Vesicle-associated protein 4-2 (PVA42), Arabidopsis thaliana

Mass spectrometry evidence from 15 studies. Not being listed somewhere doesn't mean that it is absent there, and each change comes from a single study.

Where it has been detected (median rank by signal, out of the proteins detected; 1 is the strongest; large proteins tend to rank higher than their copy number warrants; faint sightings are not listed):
- root | rank 1800 of 6600 (5 studies, 1500 to 3600)
- shoot | rank 1800 of 6000 (3 studies, 1800 to 4100)
- seedling | rank 2400 of 6300 (2 studies, 2100 to 2800)
- whole plant | rank 2800 of 6300 (3 studies, 2600 to 4400)
- seed | rank 4600 of 7800 (1 study)

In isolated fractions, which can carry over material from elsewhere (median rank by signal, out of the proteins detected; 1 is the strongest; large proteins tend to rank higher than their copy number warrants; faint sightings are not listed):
- cultured cells, clathrin-coated vesicles | rank 790 of 3400 (1 study)

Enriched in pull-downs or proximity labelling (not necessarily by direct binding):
- functional Af1521 macro domain vs non-functional G42E macro domain pull-down [ADP-ribose affinity pull-downs from leaves of Arabidopsis thaliana plants expressing dexamethasone-inducible AvrRpm1-HA, treated with dexamethasone]: quantified only in Af1521 macro (n=3)
- TurboID-YFP-LTI6b pull-down vs no-bait background control, in cesa3je5 [streptavidin pull-downs from 5-day-old Arabidopsis thaliana whole seedlings]: quantified only in je5 LTI6b bait (n=3)
- TurboID-YFP-LTI6b pull-down vs untagged rhm1-1 background [streptavidin pull-downs from biotin-treated rhm1-1 mutant seedlings expressing TurboID-YFP-LTI6b vs streptavidin pull-downs from biotin-treated rhm1-1 mutant seedlings without TurboID construct]: quantified only in LTI6b in rhm1-1 (n=3)
- TurboID-ROP6 pull-down vs TurboID-YFP alone, both IAA-treated [streptavidin pull-downs from 7-day-old Arabidopsis thaliana seedlings expressing TurboID-Venus-ROP6 vs streptavidin pull-downs from 7-day-old Arabidopsis thaliana seedlings expressing TurboID-YFP]: 3.1-fold (n=3)